Title: Lambda class glutathione S-transferase (GSTL7) in Glycine max [I1NA39]

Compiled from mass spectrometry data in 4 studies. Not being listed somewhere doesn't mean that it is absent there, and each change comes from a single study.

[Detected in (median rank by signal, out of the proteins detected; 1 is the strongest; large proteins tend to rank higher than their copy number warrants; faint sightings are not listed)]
  seed [no. 280 of 3500 (1 study)]
  root [no. 400 of 5500 (1 study)]
  radicle [no. 460 of 3100 (1 study)]
  leaf [no. 720 of 1900 (1 study)]